Title: Sus scrofa XP_013851302.1, fumarylacetoacetate hydrolase domain-containing protein 2

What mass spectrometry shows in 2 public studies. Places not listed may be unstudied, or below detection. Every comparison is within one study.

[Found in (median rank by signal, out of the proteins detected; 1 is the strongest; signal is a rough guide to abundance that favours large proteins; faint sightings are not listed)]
- heart	no. 570 of 1300 (2 studies, 500 to 650)
- skeletal muscle	no. 750 of 1800 (2 studies, 660 to 840)
- biceps femoris muscle	no. 600 of 910 (1 study)
- triceps brachii muscle	no. 620 of 950 (1 study)

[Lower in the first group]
- DMD exon 52 deletion vs wild type, younger than 1 week [skeletal muscle of domestic pigs]: 2-fold (n=4)